DUF3509 domain-containing protein (PA14_28600) in Pseudomonas aeruginosa

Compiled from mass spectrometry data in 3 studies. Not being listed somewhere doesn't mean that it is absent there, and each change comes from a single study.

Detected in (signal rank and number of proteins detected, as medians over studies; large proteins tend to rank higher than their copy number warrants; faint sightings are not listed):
cultured cells: #1800 of 2600 (1 study)

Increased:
nutrient-replete growth vs 48 h nitrogen starvation, in Pseudomonas aeruginosa UCBPP-PA14 cells in MOPS minimal medium: 13× (n=4)

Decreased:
10 h vs 1 h of growth, in Pseudomonas aeruginosa PA14 liquid cultures: 1.6× (n=4)